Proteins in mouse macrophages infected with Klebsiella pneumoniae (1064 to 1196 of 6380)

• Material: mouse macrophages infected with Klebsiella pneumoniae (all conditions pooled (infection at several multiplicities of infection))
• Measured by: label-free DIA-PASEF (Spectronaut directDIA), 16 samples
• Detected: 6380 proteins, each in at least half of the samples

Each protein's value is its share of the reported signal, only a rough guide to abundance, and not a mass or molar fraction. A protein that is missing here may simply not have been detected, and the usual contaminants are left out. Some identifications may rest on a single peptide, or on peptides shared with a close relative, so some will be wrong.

{"rank": 1064, "symbol": "Ube2k", "accession": "P61087", "organism": "Mus musculus", "amount (ppm)": 120}
{"rank": 1065, "symbol": "Ampd2", "accession": "Q9DBT5", "organism": "Mus musculus", "amount (ppm)": 120}
{"rank": 1066, "symbol": "Brox", "accession": "Q8K2Q7", "organism": "Mus musculus", "amount (ppm)": 120}
{"rank": 1067, "symbol": "Wdr77", "accession": "Q99J09", "organism": "Mus musculus", "amount (ppm)": 120}
{"rank": 1068, "symbol": "Mapk3", "accession": "Q63844", "organism": "Mus musculus", "amount (ppm)": 120}
{"rank": 1069, "symbol": "Csrp1", "accession": "P97315", "organism": "Mus musculus", "amount (ppm)": 120}
{"rank": 1070, "symbol": "Ero1a", "accession": "Q8R180", "organism": "Mus musculus", "amount (ppm)": 120}
{"rank": 1071, "symbol": "Hk1", "accession": "P17710", "organism": "Mus musculus", "amount (ppm)": 120}
{"rank": 1072, "symbol": "Txnrd1", "accession": "Q9JMH6", "organism": "Mus musculus", "amount (ppm)": 120}
{"rank": 1073, "symbol": "Papola", "accession": "Q61183", "organism": "Mus musculus", "amount (ppm)": 120}
{"rank": 1074, "symbol": "Cbr1", "accession": "P48758", "organism": "Mus musculus", "amount (ppm)": 120}
{"rank": 1075, "symbol": "Pepd", "accession": "Q11136", "organism": "Mus musculus", "amount (ppm)": 120}
{"rank": 1076, "symbol": "Cstf2", "accession": "Q8BIQ5", "organism": "Mus musculus", "amount (ppm)": 120}
{"rank": 1077, "symbol": "Stat1", "accession": "P42225", "organism": "Mus musculus", "amount (ppm)": 120}
{"rank": 1078, "symbol": "Eif5b", "accession": "Q05D44", "organism": "Mus musculus", "amount (ppm)": 120}
{"rank": 1079, "symbol": "Eif1b", "accession": "Q9CXU9", "organism": "Mus musculus", "amount (ppm)": 120}
{"rank": 1080, "symbol": "Arhgef2", "accession": "Q60875", "organism": "Mus musculus", "amount (ppm)": 120}
{"rank": 1081, "symbol": "Yme1l1", "accession": "O88967", "organism": "Mus musculus", "amount (ppm)": 120}
{"rank": 1082, "symbol": "Baz1a", "accession": "O88379", "organism": "Mus musculus", "amount (ppm)": 120}
{"rank": 1083, "symbol": "Agps", "accession": "Q8C0I1", "organism": "Mus musculus", "amount (ppm)": 120}
{"rank": 1084, "symbol": "Baz1b", "accession": "Q9Z277", "organism": "Mus musculus", "amount (ppm)": 120}
{"rank": 1085, "symbol": "Sptan1", "accession": "P16546", "organism": "Mus musculus", "amount (ppm)": 120}
{"rank": 1086, "symbol": "Mrpl11", "accession": "Q9CQF0", "organism": "Mus musculus", "amount (ppm)": 120}
{"rank": 1087, "symbol": "Csnk2a1", "accession": "Q60737", "organism": "Mus musculus", "amount (ppm)": 120}
{"rank": 1088, "symbol": "Nup153", "accession": "E9Q3G8", "organism": "Mus musculus", "amount (ppm)": 120}
{"rank": 1089, "symbol": "Rrp15", "accession": "Q9CYX7", "organism": "Mus musculus", "amount (ppm)": 120}
{"rank": 1090, "symbol": "Mrto4", "accession": "Q9D0I8", "organism": "Mus musculus", "amount (ppm)": 120}
{"rank": 1091, "symbol": "Smarca5", "accession": "Q91ZW3", "organism": "Mus musculus", "amount (ppm)": 120}
{"rank": 1092, "symbol": "Echs1", "accession": "Q8BH95", "organism": "Mus musculus", "amount (ppm)": 120}
{"rank": 1093, "symbol": "Kpna2", "accession": "P52293", "organism": "Mus musculus", "amount (ppm)": 120}
{"rank": 1094, "symbol": "Bpnt1", "accession": "Q9Z0S1", "organism": "Mus musculus", "amount (ppm)": 120}
{"rank": 1095, "symbol": "FAM120A", "accession": "Q6A0A9", "organism": "Mus musculus", "amount (ppm)": 120}
{"rank": 1096, "symbol": "Cyb5a", "accession": "P56395", "organism": "Mus musculus", "amount (ppm)": 120}
{"rank": 1097, "symbol": "Rnmt", "accession": "Q9D0L8", "organism": "Mus musculus", "amount (ppm)": 120}
{"rank": 1098, "symbol": "Casp1", "accession": "P29452", "organism": "Mus musculus", "amount (ppm)": 120}
{"rank": 1099, "symbol": "Ftsj3", "accession": "Q9DBE9", "organism": "Mus musculus", "amount (ppm)": 120}
{"rank": 1100, "symbol": "Ecpas", "accession": "Q6PDI5", "organism": "Mus musculus", "amount (ppm)": 120}
{"rank": 1101, "symbol": "Pmpcb", "accession": "Q9CXT8", "organism": "Mus musculus", "amount (ppm)": 120}
{"rank": 1102, "symbol": "Hspbp1", "accession": "Q99P31", "organism": "Mus musculus", "amount (ppm)": 120}
{"rank": 1103, "symbol": "Ubr4", "accession": "A2AN08", "organism": "Mus musculus", "amount (ppm)": 120}
{"rank": 1104, "symbol": "Vps13c", "accession": "Q8BX70", "organism": "Mus musculus", "amount (ppm)": 120}
{"rank": 1105, "symbol": "Fth1", "accession": "P09528", "organism": "Mus musculus", "amount (ppm)": 120}
{"rank": 1106, "symbol": "Tmed9", "accession": "Q99KF1", "organism": "Mus musculus", "amount (ppm)": 120}
{"rank": 1107, "symbol": "Nup98", "accession": "Q6PFD9", "organism": "Mus musculus", "amount (ppm)": 120}
{"rank": 1108, "symbol": "Rab5c", "accession": "P35278", "organism": "Mus musculus", "amount (ppm)": 120}
{"rank": 1109, "symbol": "Dnaja2", "accession": "Q9QYJ0", "organism": "Mus musculus", "amount (ppm)": 120}
{"rank": 1110, "symbol": "Smc4", "accession": "Q8CG47", "organism": "Mus musculus", "amount (ppm)": 120}
{"rank": 1111, "symbol": "Stx7", "accession": "O70439", "organism": "Mus musculus", "amount (ppm)": 120}
{"rank": 1112, "symbol": "Cyrib", "accession": "Q921M7", "organism": "Mus musculus", "amount (ppm)": 120}
{"rank": 1113, "symbol": "Nup88", "accession": "Q8CEC0", "organism": "Mus musculus", "amount (ppm)": 120}
{"rank": 1114, "symbol": "Phf5a", "accession": "P83870", "organism": "Mus musculus", "amount (ppm)": 120}
{"rank": 1115, "symbol": "Mki67", "accession": "E9PVX6", "organism": "Mus musculus", "amount (ppm)": 120}
{"rank": 1116, "symbol": "Cth", "accession": "Q8VCN5", "organism": "Mus musculus", "amount (ppm)": 120}
{"rank": 1117, "symbol": "Utp4", "accession": "Q8R2N2", "organism": "Mus musculus", "amount (ppm)": 120}
{"rank": 1118, "symbol": "Rps6ka3", "accession": "P18654", "organism": "Mus musculus", "amount (ppm)": 120}
{"rank": 1119, "symbol": "Gpd1l", "accession": "Q3ULJ0", "organism": "Mus musculus", "amount (ppm)": 120}
{"rank": 1120, "symbol": "Srp72", "accession": "F8VQC1", "organism": "Mus musculus", "amount (ppm)": 120}
{"rank": 1121, "symbol": "Sfxn1", "accession": "Q99JR1", "organism": "Mus musculus", "amount (ppm)": 120}
{"rank": 1122, "symbol": "Numa1", "accession": "E9Q7G0", "organism": "Mus musculus", "amount (ppm)": 120}
{"rank": 1123, "symbol": "Stom", "accession": "P54116", "organism": "Mus musculus", "amount (ppm)": 120}
{"rank": 1124, "symbol": "Arf3/Arf1", "accession": "P61205", "organism": "Mus musculus", "amount (ppm)": 110}
{"rank": 1125, "symbol": "Nckap1l", "accession": "Q8K1X4", "organism": "Mus musculus", "amount (ppm)": 110}
{"rank": 1126, "symbol": "Ik", "accession": "Q9Z1M8", "organism": "Mus musculus", "amount (ppm)": 110}
{"rank": 1127, "symbol": "Myo1e", "accession": "E9Q634", "organism": "Mus musculus", "amount (ppm)": 110}
{"rank": 1128, "symbol": "Dazap1", "accession": "Q9JII5", "organism": "Mus musculus", "amount (ppm)": 110}
{"rank": 1129, "symbol": "Nup54", "accession": "Q8BTS4", "organism": "Mus musculus", "amount (ppm)": 110}
{"rank": 1130, "symbol": "Npc2", "accession": "Q9Z0J0", "organism": "Mus musculus", "amount (ppm)": 110}
{"rank": 1131, "symbol": "Plpbp", "accession": "Q9Z2Y8", "organism": "Mus musculus", "amount (ppm)": 110}
{"rank": 1132, "symbol": "Selenbp1", "accession": "P17563", "organism": "Mus musculus", "amount (ppm)": 110}
{"rank": 1133, "symbol": "Larp4b", "accession": "Q6A0A2", "organism": "Mus musculus", "amount (ppm)": 110}
{"rank": 1134, "symbol": "Anp32e", "accession": "P97822", "organism": "Mus musculus", "amount (ppm)": 110}
{"rank": 1135, "symbol": "dnaK", "accession": "A6T4F4", "organism": "Klebsiella pneumoniae", "amount (ppm)": 110}
{"rank": 1136, "symbol": "Cxcl2", "accession": "P10889", "organism": "Mus musculus", "amount (ppm)": 110}
{"rank": 1137, "symbol": "Nucb1", "accession": "Q02819", "organism": "Mus musculus", "amount (ppm)": 110}
{"rank": 1138, "symbol": "Txndc12", "accession": "Q9CQU0", "organism": "Mus musculus", "amount (ppm)": 110}
{"rank": 1139, "symbol": "Ppm1g", "accession": "Q61074", "organism": "Mus musculus", "amount (ppm)": 110}
{"rank": 1140, "symbol": "Ndufb8", "accession": "Q9D6J5", "organism": "Mus musculus", "amount (ppm)": 110}
{"rank": 1141, "symbol": "Mtx1", "accession": "P47802", "organism": "Mus musculus", "amount (ppm)": 110}
{"rank": 1142, "symbol": "Nsfl1c", "accession": "Q9CZ44", "organism": "Mus musculus", "amount (ppm)": 110}
{"rank": 1143, "symbol": "Tcirg1", "accession": "Q9JHF5", "organism": "Mus musculus", "amount (ppm)": 110}
{"rank": 1144, "symbol": "Sh3pxd2b", "accession": "A2AAY5", "organism": "Mus musculus", "amount (ppm)": 110}
{"rank": 1145, "symbol": "Me2", "accession": "Q99KE1", "organism": "Mus musculus", "amount (ppm)": 110}
{"rank": 1146, "symbol": "Iars2", "accession": "Q8BIJ6", "organism": "Mus musculus", "amount (ppm)": 110}
{"rank": 1147, "symbol": "Utp18", "accession": "Q5SSI6", "organism": "Mus musculus", "amount (ppm)": 110}
{"rank": 1148, "symbol": "Eif4e", "accession": "P63073", "organism": "Mus musculus", "amount (ppm)": 110}
{"rank": 1149, "symbol": "Mcts1", "accession": "Q9DB27", "organism": "Mus musculus", "amount (ppm)": 110}
{"rank": 1150, "symbol": "Gna13", "accession": "P27601", "organism": "Mus musculus", "amount (ppm)": 110}
{"rank": 1151, "symbol": "Flii", "accession": "Q9JJ28", "organism": "Mus musculus", "amount (ppm)": 110}
{"rank": 1152, "symbol": "Eif3h", "accession": "Q91WK2", "organism": "Mus musculus", "amount (ppm)": 110}
{"rank": 1153, "symbol": "Bzw1", "accession": "Q9CQC6", "organism": "Mus musculus", "amount (ppm)": 110}
{"rank": 1154, "symbol": "Rabif", "accession": "Q91X96", "organism": "Mus musculus", "amount (ppm)": 110}
{"rank": 1155, "symbol": "Rps29", "accession": "P62274", "organism": "Mus musculus", "amount (ppm)": 110}
{"rank": 1156, "symbol": "Qtrt1", "accession": "Q9JMA2", "organism": "Mus musculus", "amount (ppm)": 110}
{"rank": 1157, "symbol": "Tmx1", "accession": "Q8VBT0", "organism": "Mus musculus", "amount (ppm)": 110}
{"rank": 1158, "symbol": "Mpp1", "accession": "P70290", "organism": "Mus musculus", "amount (ppm)": 110}
{"rank": 1159, "symbol": "Naa25", "accession": "Q8BWZ3", "organism": "Mus musculus", "amount (ppm)": 110}
{"rank": 1160, "symbol": "Sri", "accession": "Q6P069", "organism": "Mus musculus", "amount (ppm)": 110}
{"rank": 1161, "symbol": "Dnaja3", "accession": "Q99M87", "organism": "Mus musculus", "amount (ppm)": 110}
{"rank": 1162, "symbol": "Pycr1", "accession": "Q922W5", "organism": "Mus musculus", "amount (ppm)": 110}
{"rank": 1163, "symbol": "Ndufa13", "accession": "Q9ERS2", "organism": "Mus musculus", "amount (ppm)": 110}
{"rank": 1164, "symbol": "Enoph1", "accession": "Q8BGB7", "organism": "Mus musculus", "amount (ppm)": 110}
{"rank": 1165, "symbol": "Cpsf6", "accession": "Q6NVF9", "organism": "Mus musculus", "amount (ppm)": 110}
{"rank": 1166, "symbol": "Mmut", "accession": "P16332", "organism": "Mus musculus", "amount (ppm)": 110}
{"rank": 1167, "symbol": "Bin1", "accession": "O08539", "organism": "Mus musculus", "amount (ppm)": 110}
{"rank": 1168, "symbol": "Snrpb/Snrpn", "accession": "P27048", "organism": "Mus musculus", "amount (ppm)": 110}
{"rank": 1169, "symbol": "Arhgap17", "accession": "Q3UIA2", "organism": "Mus musculus", "amount (ppm)": 110}
{"rank": 1170, "symbol": "Ccdc22", "accession": "Q9JIG7", "organism": "Mus musculus", "amount (ppm)": 110}
{"rank": 1171, "symbol": "Wasf2", "accession": "Q8BH43", "organism": "Mus musculus", "amount (ppm)": 110}
{"rank": 1172, "symbol": "Erp44", "accession": "Q9D1Q6", "organism": "Mus musculus", "amount (ppm)": 110}
{"rank": 1173, "symbol": "Phf8", "accession": "Q80TJ7", "organism": "Mus musculus", "amount (ppm)": 110}
{"rank": 1174, "symbol": "Esyt1", "accession": "Q3U7R1", "organism": "Mus musculus", "amount (ppm)": 110}
{"rank": 1175, "symbol": "Sptbn1", "accession": "Q62261", "organism": "Mus musculus", "amount (ppm)": 110}
{"rank": 1176, "symbol": "Vkorc1l1", "accession": "Q6TEK5", "organism": "Mus musculus", "amount (ppm)": 110}
{"rank": 1177, "symbol": "Sucla2", "accession": "Q9Z2I9", "organism": "Mus musculus", "amount (ppm)": 110}
{"rank": 1178, "symbol": "Nup133", "accession": "Q8R0G9", "organism": "Mus musculus", "amount (ppm)": 110}
{"rank": 1179, "symbol": "Inppl1", "accession": "Q6P549", "organism": "Mus musculus", "amount (ppm)": 110}
{"rank": 1180, "symbol": "Dimt1", "accession": "Q9D0D4", "organism": "Mus musculus", "amount (ppm)": 110}
{"rank": 1181, "symbol": "Aldoc", "accession": "P05063", "organism": "Mus musculus", "amount (ppm)": 110}
{"rank": 1182, "symbol": "lpdA", "accession": "A6T4Q9", "organism": "Klebsiella pneumoniae", "amount (ppm)": 110}
{"rank": 1183, "symbol": "Gtf2b", "accession": "P62915", "organism": "Mus musculus", "amount (ppm)": 110}
{"rank": 1184, "symbol": "Arl2", "accession": "Q9D0J4", "organism": "Mus musculus", "amount (ppm)": 110}
{"rank": 1185, "symbol": "Ctbp1", "accession": "O88712", "organism": "Mus musculus", "amount (ppm)": 110}
{"rank": 1186, "symbol": "Nifk", "accession": "Q91VE6", "organism": "Mus musculus", "amount (ppm)": 110}
{"rank": 1187, "symbol": "Commd3", "accession": "Q63829", "organism": "Mus musculus", "amount (ppm)": 110}
{"rank": 1188, "symbol": "Vps11", "accession": "Q91W86", "organism": "Mus musculus", "amount (ppm)": 110}
{"rank": 1189, "symbol": "Cyp51a1", "accession": "Q8K0C4", "organism": "Mus musculus", "amount (ppm)": 110}
{"rank": 1190, "symbol": "Nnt", "accession": "Q61941", "organism": "Mus musculus", "amount (ppm)": 110}
{"rank": 1191, "symbol": "Napa", "accession": "Q9DB05", "organism": "Mus musculus", "amount (ppm)": 110}
{"rank": 1192, "symbol": "Isoc1", "accession": "Q91V64", "organism": "Mus musculus", "amount (ppm)": 110}
{"rank": 1193, "symbol": "Tomm34", "accession": "Q9CYG7", "organism": "Mus musculus", "amount (ppm)": 110}
{"rank": 1194, "symbol": "Gnl3", "accession": "Q8CI11", "organism": "Mus musculus", "amount (ppm)": 110}
{"rank": 1195, "symbol": "Lims1", "accession": "Q99JW4", "organism": "Mus musculus", "amount (ppm)": 110}
{"rank": 1196, "symbol": "Cebpb", "accession": "P28033", "organism": "Mus musculus", "amount (ppm)": 110}